**Arabidopsis thaliana BAGP1 BAG-associated GRAM protein 1**

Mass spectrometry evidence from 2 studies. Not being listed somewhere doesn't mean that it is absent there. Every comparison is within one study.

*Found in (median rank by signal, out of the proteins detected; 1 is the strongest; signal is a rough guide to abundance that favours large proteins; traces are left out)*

seed — rank 4300 of 7800 (1 study)

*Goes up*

Cvi-0 vs Col-0, imbibed seeds, monosomal fraction [seeds of Arabidopsis thaliana accession Cvi-0 vs seeds of Arabidopsis thaliana accession Col-0]: 3.9-fold (n=3)

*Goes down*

imbibed (48 h) vs after-ripened seeds, monosomal fraction [seeds of Arabidopsis thaliana accession Col-0]: 6.6-fold (n=3)